## Myelin proteome of mice lacking CMTM5 in oligodendrocytes compared with controls

CMTM5 is a small four-pass transmembrane protein, enriched in oligodendrocytes and present at low levels in central nervous system myelin. Here the Cmtm5 gene was deleted in myelinating cells using Cre recombinase knocked into the Cnp locus. Myelin purified from the brains of these mice at postnatal day 75 was compared with myelin from floxed littermates that lack Cre. Because the Cre driver disrupts one Cnp allele, knockout animals are also heterozygous for CNP.

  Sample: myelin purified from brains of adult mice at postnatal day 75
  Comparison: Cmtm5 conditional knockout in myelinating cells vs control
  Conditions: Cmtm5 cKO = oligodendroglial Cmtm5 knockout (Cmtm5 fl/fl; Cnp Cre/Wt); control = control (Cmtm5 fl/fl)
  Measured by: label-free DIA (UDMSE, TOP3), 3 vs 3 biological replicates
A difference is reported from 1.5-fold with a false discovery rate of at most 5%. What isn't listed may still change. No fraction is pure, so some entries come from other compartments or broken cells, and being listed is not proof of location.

Of 433 proteins tested, none was higher and 1 lower in “Cmtm5 cKO” than in “control”.

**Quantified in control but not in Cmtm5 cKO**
  Cmtm5, CKLF-like MARVEL transmembrane domain-containing protein 5 | 3/3 replicates

CMTM5 is measured in control myelin but not detected in knockout myelin. This confirms that the deletion worked, and loss of this minor protein leaves the bulk composition of myelin largely similar.